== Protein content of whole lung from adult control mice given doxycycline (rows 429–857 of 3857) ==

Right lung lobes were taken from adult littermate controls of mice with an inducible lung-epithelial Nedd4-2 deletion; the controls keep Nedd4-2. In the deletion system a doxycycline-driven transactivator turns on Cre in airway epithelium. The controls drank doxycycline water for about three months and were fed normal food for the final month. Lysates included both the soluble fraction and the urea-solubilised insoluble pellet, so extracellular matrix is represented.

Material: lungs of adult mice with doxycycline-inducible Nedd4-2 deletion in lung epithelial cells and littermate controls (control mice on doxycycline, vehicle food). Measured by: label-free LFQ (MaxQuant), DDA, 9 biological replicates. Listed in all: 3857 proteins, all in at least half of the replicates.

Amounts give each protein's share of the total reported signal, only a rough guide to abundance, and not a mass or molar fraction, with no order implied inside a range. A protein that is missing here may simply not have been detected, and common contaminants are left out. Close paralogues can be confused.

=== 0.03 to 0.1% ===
Acyl-coenzyme A thioesterase 2, mitochondrial (Acot2); Actin, cytoplasmic 1 (Actb); Alcohol dehydrogenase class-3 (Adh5); Adenosine kinase (Adk); Adenosylhomocysteinase (Ahcy); AP-2 complex subunit alpha-2 (Ap2a2); Actin-related protein 2/3 complex subunit 4 (Arpc4); ATP synthase peripheral stalk subunit b, mitochondrial (Atp5pb); B-cell receptor-associated protein 31 (Bcap31); F-actin-capping protein subunit alpha-1 (Capza1); Calpastatin (Cast); Carbonyl reductase [NADPH] 1 (Cbr1); Cadherin-5 (Cdh5); Calponin-2 (Cnn2); Coatomer subunit alpha (Copa).
Cytochrome c oxidase subunit 6B1 (Cox6b1); Citrate synthase, mitochondrial (Cs); Cathepsin D (Ctsd); Spliceosome RNA helicase Ddx39b (Ddx39b); Dihydrolipoyllysine-residue succinyltransferase component of 2-oxoglutarate dehydrogenase complex, mitochondrial (Dlst); Dihydropyrimidinase-related protein 3 (Dpysl3); EGF-containing fibulin-like extracellular matrix protein 1 (Efemp1); Bifunctional glutamate/proline--tRNA ligase (Eprs1); Endothelial cell-selective adhesion molecule (Esam); Flotillin-1 (Flot1); Glycerol-3-phosphate dehydrogenase, mitochondrial (Gpd2); Glycogenin-1 (Gyg1); H-2 class I histocompatibility antigen, K-B alpha chain (H2-K1); Non-histone chromosomal protein HMG-14 (Hmgn1); Heterogeneous nuclear ribonucleoproteins C1/C2 (Hnrnpc).
Heterogeneous nuclear ribonucleoprotein F (Hnrnpf); Heterogeneous nuclear ribonucleoprotein U-like protein 2 (Hnrnpul2); Hypoxia up-regulated protein 1 (Hyou1); Isocitrate dehydrogenase [NADP] cytoplasmic (Idh1); Integrin alpha-8 (Itga8); KN motif and ankyrin repeat domain-containing protein 3 (Kank3); Kinesin-1 heavy chain (Kif5b); LIM domain and actin-binding protein 1 (Lima1); Protein lin-7 homolog C (Lin7c); Leukotriene A-4 hydrolase (Lta4h); Mitogen-activated protein kinase 3 (Mapk3); Myosin regulatory light chain 12B (Myl12b); Succinyl-CoA:3-ketoacid coenzyme A transferase 1, mitochondrial (Oxct1); Ig gamma-2A chain C region secreted form (P01864); Pyruvate dehydrogenase E1 component subunit alpha, somatic form, mitochondrial (Pdha1).
Prohibitin-2 (Phb2); Proteasome subunit alpha type-1 (Psma1); Proteasome subunit alpha type-6 (Psma6); Ras-related protein Rab-14 (Rab14); Ras-related protein Rab-6A (Rab6a); Large ribosomal subunit protein uL16 (Rpl10/Rpl10l); Large ribosomal subunit protein eL15 (Rpl15); Large ribosomal subunit protein uL24 (Rpl26); Large ribosomal subunit protein uL3 (Rpl3); Large ribosomal subunit protein eL6 (Rpl6); Large ribosomal subunit protein uL30 (Rpl7); Small ribosomal subunit protein eS12 (Rps12); Small ribosomal subunit protein uS11 (Rps14); Sterol carrier protein 2 (Scp2); Serpin B6 (Serpinb6).
Pulmonary surfactant-associated protein B (Sftpb); Sideroflexin-3 (Sfxn3); SH3 and multiple ankyrin repeat domains protein 3 (Shank3); Solute carrier family 25 member 3 (Slc25a3); Extracellular superoxide dismutase [Cu-Zn] (Sod3); Serine/arginine-rich splicing factor 7 (Srsf7); Succinate--CoA ligase [ADP-forming] subunit beta, mitochondrial (Sucla2); Thrombospondin-1 (Thbs1); Transmembrane emp24 domain-containing protein 10 (Tmed10); Tensin-3 (Tns3); Non-selective voltage-gated ion channel VDAC3 (Vdac3); von Willebrand factor A domain-containing protein 5A (Vwa5a).

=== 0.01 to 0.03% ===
Alpha-1B-glycoprotein (A1bg); Actin-binding LIM protein 1 (Ablim1); Very long-chain specific acyl-CoA dehydrogenase, mitochondrial (Acadvl); Apoptotic chromatin condensation inducer in the nucleus (Acin1); Cytosolic acyl coenzyme A thioester hydrolase (Acot7); Medium-chain acyl-CoA ligase ACSF2, mitochondrial (Acsf2); Long-chain-fatty-acid--CoA ligase 1 (Acsl1); Long-chain-fatty-acid--CoA ligase 5 (Acsl5); Actin, aortic smooth muscle (Acta2/Actg2); Beta-centractin (Actr1b); Actin-related protein 2 (Actr2); Gamma-adducin (Add3); Apoptosis-inducing factor 1, mitochondrial (Aifm1); GTP:AMP phosphotransferase AK3, mitochondrial (Ak3); A-kinase anchor protein 12 (Akap12); Delta-1-pyrroline-5-carboxylate dehydrogenase, mitochondrial (Aldh4a1); 4-trimethylaminobutyraldehyde dehydrogenase (Aldh9a1); THO complex subunit 4 (Alyref/Alyref2); Ankyrin-3 (Ank3); Acidic leucine-rich nuclear phosphoprotein 32 family member A (Anp32a); Annexin A11 (Anxa11); Annexin A7 (Anxa7); AP-2 complex subunit beta (Ap2b1); AP-2 complex subunit mu (Ap2m1); Acylamino-acid-releasing enzyme (Apeh); Adipocyte plasma membrane-associated protein (Apmap); Apolipoprotein A-I (Apoa1); Apolipoprotein A-II (Apoa2); Beta-2-glycoprotein 1 (Apoh).
Coatomer subunit delta (Arcn1); Rho GTPase-activating protein 1 (Arhgap1); Actin-related protein 2/3 complex subunit 2 (Arpc2); Beta-arrestin-1 (Arrb1); Bifunctional purine biosynthesis protein ATIC (Atic); Copper transport protein ATOX1 (Atox1); ATP synthase F(1) complex subunit gamma, mitochondrial (Atp5f1c); ATP synthase peripheral stalk subunit F6, mitochondrial (Atp5pf); V-type proton ATPase catalytic subunit A (Atp6v1a); V-type proton ATPase subunit B, brain isoform (Atp6v1b2); V-type proton ATPase subunit G 1 (Atp6v1g1); Large proline-rich protein BAG6 (Bag6); Barrier-to-autointegration factor (Banf1); Carbonic anhydrase 3 (Ca3); Calcitonin gene-related peptide type 1 receptor (Calcrl); Calumenin (Calu); Calcium/calmodulin-dependent protein kinase type II subunit delta (Camk2d); Cathelicidin antimicrobial peptide (Camp); Calnexin (Canx); Macrophage-capping protein (Capg); Calpain-1 catalytic subunit (Capn1); F-actin-capping protein subunit alpha-2 (Capza2); Carbonyl reductase [NADPH] 3 (Cbr3); Chromobox protein homolog 3 (Cbx3); T-complex protein 1 subunit eta (Cct7); OX-2 membrane glycoprotein (Cd200); Hsp90 co-chaperone Cdc37 (Cdc37); Serine/threonine-protein kinase MRCK gamma (Cdc42bpg); Cadherin-1 (Cdh1).
Cadherin-13 (Cdh13); Cell surface hyaluronidase (Cemip2); Carboxylesterase 1C (Ces1c); Complement factor H (Cfh); MICOS complex subunit Mic19 (Chchd3); CDGSH iron-sulfur domain-containing protein 1 (Cisd1); Chloride intracellular channel protein 1 (Clic1); Chloride intracellular channel protein 3 (Clic3); CAP-Gly domain-containing linker protein 1 (Clip1); Clathrin light chain B (Cltb); UMP-CMP kinase (Cmpk1); Cytosolic non-specific dipeptidase (Cndp2); Calponin-3 (Cnn3); Cordon-bleu protein-like 1 (Cobll1); Collagen alpha-1(XII) chain (Col12a1); Collagen alpha-3(IV) chain (Col4a3); Collagen alpha-4(IV) chain (Col4a4); Coatomer subunit beta' (Copb2); Coatomer subunit gamma-1 (Copg1); Coactosin-like protein (Cotl1); Cytochrome c oxidase subunit 5B, mitochondrial (Cox5b); Cytochrome c oxidase subunit 6C (Cox6c); Ceruloplasmin (Cp); Copine-1 (Cpne1); Adapter molecule crk (Crk); Cytochrome c1, heme protein, mitochondrial (Cyc1); Cytoplasmic FMR1-interacting protein 1 (Cyfip1/Cyfip2); Cytochrome P450 2B10 (Cyp2b10); Drebrin-like protein (Dbnl).
Dynactin subunit 1 (Dctn1); Dynactin subunit 2 (Dctn2); Putative hydrolase DDAH2 (Ddah2); Dolichyl-diphosphooligosaccharide--protein glycosyltransferase 48 kDa subunit (Ddost); Probable ATP-dependent RNA helicase DDX17 (Ddx17); ATP-dependent RNA helicase DDX3X (Ddx3x); 2,4-dienoyl-CoA reductase [(3E)-enoyl-CoA-producing], mitochondrial (Decr1); ATP-dependent RNA helicase A (Dhx9); Dihydrolipoyllysine-residue acetyltransferase component of pyruvate dehydrogenase complex, mitochondrial (Dlat); Dynamin-2 (Dnm2); Dermatopontin (Dpt); Desmoplakin (Dsp); Cytoplasmic dynein 1 intermediate chain 2 (Dync1i2); Cytoplasmic dynein 1 light intermediate chain 1 (Dync1li1); Early endosome antigen 1 (Eea1); Elongation factor 1-beta (Eef1b); EF-hand domain-containing protein D2 (Efhd2); Eukaryotic translation initiation factor 2 subunit 3, X-linked (Eif2s3x); Eukaryotic translation initiation factor 3 subunit A (Eif3a); Eukaryotic translation initiation factor 4H (Eif4h); Elongin-C (Eloc); Echinoderm microtubule-associated protein-like 2 (Eml2); Glutamyl aminopeptidase (Enpep); Ectonucleoside triphosphate diphosphohydrolase 1 (Entpd1); Epiplakin (Eppk1); Epidermal growth factor receptor kinase substrate 8-like protein 2 (Eps8l2); Erlin-2 (Erlin2); Electron transfer flavoprotein-ubiquinone oxidoreductase, mitochondrial (Etfdh); Envoplakin (Evpl).
Prothrombin (F2); Fatty acid-binding protein, adipocyte (Fabp4); Fibulin-1 (Fbln1); Fumarate hydratase, mitochondrial (Fh); Peptidyl-prolyl cis-trans isomerase FKBP4 (Fkbp4); Protein flightless-1 homolog (Flii); Flavin-containing monooxygenase 3 (Fmo3); RNA-binding protein FUS (Fus); Glucose-6-phosphate 1-dehydrogenase X (G6pdx); Glutamate--cysteine ligase catalytic subunit (Gclc); Rab GDP dissociation inhibitor alpha (Gdi1); GTPase IMAP family member 4 (Gimap4); Golgi apparatus protein 1 (Glg1); Lactoylglutathione lyase (Glo1); Glyoxalase domain-containing protein 4 (Glod4); Glia maturation factor beta (Gmfb); Guanine nucleotide-binding protein G(o) subunit alpha (Gnao1); Guanine nucleotide-binding protein G(q) subunit alpha (Gnaq); Guanine nucleotide-binding protein G(s) subunit alpha isoforms short (Gnas); Aspartate aminotransferase, mitochondrial (Got2); Glucose-6-phosphate isomerase (Gpi); Progranulin (Grn); Glutathione S-transferase Mu 2 (Gstm2); Glutathione S-transferase omega-1 (Gsto1); Glutathione S-transferase theta-1 (Gstt1); H-2 class I histocompatibility antigen, D-B alpha chain (H2-D1); Histone H2A.V (H2az2/H2az1); Hydroxyacyl-coenzyme A dehydrogenase, mitochondrial (Hadh); Trifunctional enzyme subunit beta, mitochondrial (Hadhb).
Vigilin (Hdlbp); 3-hydroxyisobutyrate dehydrogenase, mitochondrial (Hibadh); Adenosine 5'-monophosphoramidase HINT1 (Hint1); Huntingtin-interacting protein 1 (Hip1); Hexokinase-1 (Hk1); High mobility group protein HMG-I/HMG-Y (Hmga1); Heterogeneous nuclear ribonucleoprotein A0 (Hnrnpa0); Heterogeneous nuclear ribonucleoprotein A1 (Hnrnpa1); Heterogeneous nuclear ribonucleoprotein A/B (Hnrnpab); Heterogeneous nuclear ribonucleoprotein H2 (Hnrnph2); Homeodomain-only protein (Hopx); Haptoglobin (Hp); Heterochromatin protein 1-binding protein 3 (Hp1bp3); 11-beta-hydroxysteroid dehydrogenase 1 (Hsd11b1); Estradiol 17-beta-dehydrogenase 11 (Hsd17b11); Peroxisomal multifunctional enzyme type 2 (Hsd17b4); Heat shock 70 kDa protein 1B (Hspa1b); Intercellular adhesion molecule 2 (Icam2); Isocitrate dehydrogenase [NAD] subunit alpha, mitochondrial (Idh3a); Isocitrate dehydrogenase [NAD] subunit gamma 1, mitochondrial (Idh3g); Interferon-induced transmembrane protein 3 (Ifitm3); Ig gamma-1 chain C region secreted form (Ighg1); Immunoglobulin heavy constant gamma 2B (Ighg2b); Inositol monophosphatase 1 (Impa1); Integrin alpha-6 (Itga6); Isovaleryl-CoA dehydrogenase, mitochondrial (Ivd); Junctional cadherin 5-associated protein (Jcad); BTB/POZ domain-containing protein KCTD12 (Kctd12); Importin subunit beta-1 (Kpnb1).
GTPase KRas (Kras); Laminin subunit alpha-2 (Lama2); Cytosol aminopeptidase (Lap3); Mitochondrial proton/calcium exchanger protein (Letm1); LIM and senescent cell antigen-like-containing domain protein 1 (Lims1); Protein ERGIC-53 (Lman1); Lymphocyte-specific protein 1 (Lsp1); Latent-transforming growth factor beta-binding protein 4 (Ltbp4); Lymphocyte antigen 6C1 (Ly6c1); Tyrosine-protein kinase Lyn (Lyn); Core histone macro-H2A.2 (Macroh2a2); Membrane-associated guanylate kinase, WW and PDZ domain-containing protein 3 (Magi3); Amine oxidase [flavin-containing] A (Maoa); Amine oxidase [flavin-containing] B (Maob); Microtubule-associated protein tau (Mapt); Matrin-3 (Matr3); Methylcrotonoyl-CoA carboxylase subunit alpha, mitochondrial (Mccc1); Methylcrotonoyl-CoA carboxylase beta chain, mitochondrial (Mccc2); Multiple epidermal growth factor-like domains protein 6 (Megf6); Microfibrillar-associated protein 2 (Mfap2); Microsomal glutathione S-transferase 1 (Mgst1); Macrophage migration inhibitory factor (Mif); 55 kDa erythrocyte membrane protein (Mpp1); ATP synthase F(0) complex subunit 8 (Mtatp8); Myotrophin (Mtpn); Myosin regulatory light chain 2, atrial isoform (Myl7); Unconventional myosin-XVIIIa (Myo18a); Unconventional myosin-Id (Myo1d); Myocardial zonula adherens protein (Myzap).
Nucleosome assembly protein 1-like 4 (Nap1l4); Alpha-soluble NSF attachment protein (Napa); ATP-dependent (S)-NAD(P)H-hydrate dehydratase (Naxd); NAD(P)H-hydrate epimerase (Naxe); NADH dehydrogenase [ubiquinone] 1 alpha subcomplex subunit 8 (Ndufa8); NADH-ubiquinone oxidoreductase 75 kDa subunit, mitochondrial (Ndufs1); E3 ubiquitin-protein ligase NEDD4 (Nedd4); Nestin (Nes); Na(+)/H(+) exchange regulatory cofactor NHE-RF1 (Nherf1); Protein NipSnap homolog 2 (Nipsnap2); Nucleoside diphosphate kinase A (Nme1); Puromycin-sensitive aminopeptidase (Npepps); NSFL1 cofactor p47 (Nsfl1c); 5-oxoprolinase (Oplah); Ig gamma-3 chain C region (P03987); Proliferation-associated protein 2G4 (Pa2g4); Protein kinase C and casein kinase substrate in neurons protein 2 (Pacsin2); Platelet-activating factor acetylhydrolase IB subunit beta (Pafah1b1); Serine/threonine-protein kinase PAK 2 (Pak2); Palladin (Palld); InaD-like protein (Patj); Propionyl-CoA carboxylase beta chain, mitochondrial (Pccb); Protein-L-isoaspartate(D-aspartate) O-methyltransferase (Pcmt1); 6-phosphogluconolactonase (Pgls); Phosphatidylinositol-binding clathrin assembly protein (Picalm); Perilipin-3 (Plin3); Proteolipid protein 2 (Plp2); Purine nucleoside phosphorylase (Pnp); Serum paraoxonase/lactonase 3 (Pon3).
Peptidyl-prolyl cis-trans isomerase B (Ppib); Serine/threonine-protein phosphatase PP1-beta catalytic subunit (Ppp1cb); Protein phosphatase 1 regulatory subunit 12A (Ppp1r12a); Peroxiredoxin-4 (Prdx4); Bone marrow proteoglycan (Prg2); cAMP-dependent protein kinase catalytic subunit alpha (Prkaca); Glucosidase 2 subunit beta (Prkcsh); cGMP-dependent protein kinase 1 (Prkg1); Pre-mRNA-processing factor 19 (Prpf19); Proteasome subunit alpha type-5 (Psma5); Proteasome subunit beta type-1 (Psmb1); 26S proteasome regulatory subunit 7 (Psmc2); 26S proteasome regulatory subunit 6A (Psmc3); 26S proteasome regulatory subunit 6B (Psmc4); Prostaglandin F2 receptor negative regulator (Ptgfrn); Prostaglandin G/H synthase 1 (Ptgs1); Inactive tyrosine-protein kinase 7 (Ptk7); Parathymosin (Ptms); Transcriptional activator protein Pur-alpha (Pura); Paxillin (Pxn); Ras-related protein Rab-18 (Rab18); Ras-related protein Rab-1B (Rab1b); Ras-related protein Rab-5C (Rab5c); Ankycorbin (Rai14); Ras-related protein Ral-B (Ralb); Ras-interacting protein 1 (Rasip1); RNA-binding protein 14 (Rbm14); RNA binding motif protein, X-linked-like-1 (Rbmxl1); Rho-related GTP-binding protein RhoG (Rhog).
Large ribosomal subunit protein uL11 (Rpl12); Large ribosomal subunit protein eL18 (Rpl18); Large ribosomal subunit protein eL20 (Rpl18a); Large ribosomal subunit protein eL19 (Rpl19); Large ribosomal subunit protein uL23 (Rpl23a); Large ribosomal subunit protein eL24 (Rpl24); Large ribosomal subunit protein eL28 (Rpl28); Large ribosomal subunit protein eL29 (Rpl29); Large ribosomal subunit protein eL30 (Rpl30); Large ribosomal subunit protein eL31 (Rpl31); Large ribosomal subunit protein eL32 (Rpl32); Large ribosomal subunit protein eL33 (Rpl35a); Large ribosomal subunit protein eL43 (Rpl37a); Large ribosomal subunit protein uL6 (Rpl9); Large ribosomal subunit protein uL10 (Rplp0); Large ribosomal subunit protein P1 (Rplp1); Dolichyl-diphosphooligosaccharide--protein glycosyltransferase subunit 2 (Rpn2); Small ribosomal subunit protein uS9 (Rps16); Small ribosomal subunit protein eS17 (Rps17); Small ribosomal subunit protein eS19 (Rps19); Small ribosomal subunit protein uS5 (Rps2); Small ribosomal subunit protein uS10 (Rps20); Small ribosomal subunit protein eS21 (Rps21); Small ribosomal subunit protein uS12 (Rps23); Small ribosomal subunit protein uS3 (Rps3); Small ribosomal subunit protein eS1 (Rps3a); Small ribosomal subunit protein eS4 (Rps4x); Small ribosomal subunit protein eS7 (Rps7); Small ribosomal subunit protein uS4 (Rps9).
Ras-related protein R-Ras2 (Rras2); RNA-splicing ligase RtcB homolog (Rtcb); Reticulon-4 (Rtn4); RuvB-like 2 (Ruvbl2); Phosphatidylinositol-3-phosphatase SAC1 (Sacm1l); Deoxynucleoside triphosphate triphosphohydrolase SAMHD1 (Samhd1); Specifically androgen-regulated gene protein (Sarg); SAP domain-containing ribonucleoprotein (Sarnp); Sciellin (Scel); Succinate dehydrogenase [ubiquinone] iron-sulfur subunit, mitochondrial (Sdhb); Septin-8 (Septin8); Septin-9 (Septin9); Alpha-1-antitrypsin 1-2 (Serpina1b); Alpha-1-antitrypsin 1-4 (Serpina1d); Leukocyte elastase inhibitor A (Serpinb1a); Antithrombin-III (Serpinc1); Adapter Sh3bgrl (Sh3bgrl); SH3 domain-binding glutamic acid-rich-like protein 3 (Sh3bgrl3); STE20-like serine/threonine-protein kinase (Slk); Structural maintenance of chromosomes protein 1A (Smc1a); Alpha-synuclein (Snca); Beta-2-syntrophin (Sntb2); Sorting nexin-2 (Snx2); Sorting nexin-3 (Snx3); Sorting nexin-6 (Snx6); Sorbin and SH3 domain-containing protein 1 (Sorbs1); Sepiapterin reductase (Spr); Serine/arginine-rich splicing factor 1 (Srsf1); Serine/arginine-rich splicing factor 2 (Srsf2).
Serine/arginine-rich splicing factor 3 (Srsf3); Hsc70-interacting protein (St13); Stomatin (Stom); Syntaxin-7 (Stx7); Transcription elongation factor SPT5 (Supt5h); Supervillin (Svil); Heterogeneous nuclear ribonucleoprotein Q (Syncrip); Tapasin (Tapbp); TAR DNA-binding protein 43 (Tardbp); TBC1 domain family member 15 (Tbc1d15); Tubulin-specific chaperone A (Tbca); Transforming growth factor beta-1-induced transcript 1 protein (Tgfb1i1); Talin-2 (Tln2); Tropomodulin-1 (Tmod1); Tensin-2 (Tns2); Torsin-1A-interacting protein 1 (Tor1aip1); Nucleoprotein TPR (Tpr); Thiosulfate sulfurtransferase (Tst); Titin (Ttn); Tubulin beta-1 chain (Tubb1); Twinfilin-1 (Twf1); Thioredoxin (Txn); Thioredoxin domain-containing protein 5 (Txndc5); SUMO-activating enzyme subunit 2 (Uba2); Ubiquitin-conjugating enzyme E2 variant 1 (Ube2v1); Cytochrome b-c1 complex subunit 6, mitochondrial (Uqcrh); General vesicular transport factor p115 (Uso1); Ubiquitin carboxyl-terminal hydrolase 5 (Usp5); Ubiquitin carboxyl-terminal hydrolase 9X (Usp9x).
Vesicle-associated membrane protein 3 (Vamp3); Vesicle-associated membrane protein 8 (Vamp8); Vesicle-associated membrane protein-associated protein A (Vapa); Vesicle-associated membrane protein-associated protein B (Vapb); Valine--tRNA ligase (Vars1); Vasodilator-stimulated phosphoprotein (Vasp); Vitronectin (Vtn); Xanthine dehydrogenase/oxidase (Xdh); Zinc finger protein 638 (Znf638).